# REL, Proto-oncogene c-Rel in Gallus gallus

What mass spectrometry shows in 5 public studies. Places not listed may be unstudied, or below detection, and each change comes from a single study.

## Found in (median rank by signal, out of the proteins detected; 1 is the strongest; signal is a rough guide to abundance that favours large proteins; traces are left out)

  bursa of Fabricius (Gallus gallus with Reticuloendotheliosis virus)	no. 1100 of 5600 (1 study)
  DT40 cells	no. 2200 of 5100 (2 studies, 2100 to 2300)
  chondrogenic micromass culture	no. 3600 of 5900 (1 study)

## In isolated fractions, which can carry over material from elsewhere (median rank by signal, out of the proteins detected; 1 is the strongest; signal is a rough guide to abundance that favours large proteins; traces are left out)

  DT40 cells, chromatin	no. 1200 of 4200 (1 study)

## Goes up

  chondrogenic micromass cultures from chicken embryonic limb bud chondroprogenitor cells | day 15 vs day 1 of chondrogenic culture | 2.4× (n=3)
  chondrogenic micromass cultures from chicken embryonic limb bud chondroprogenitor cells | day 6 vs day 1 of chondrogenic culture | 2.3× (n=3)

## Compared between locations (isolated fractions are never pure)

  Gallus gallus embryo cells | migrasomes (collagen) vs cell body | 1.4× lower (n=3)
  Gallus gallus embryo cells | migrasomes (trypsin) vs cell body | 1.6× lower (n=2)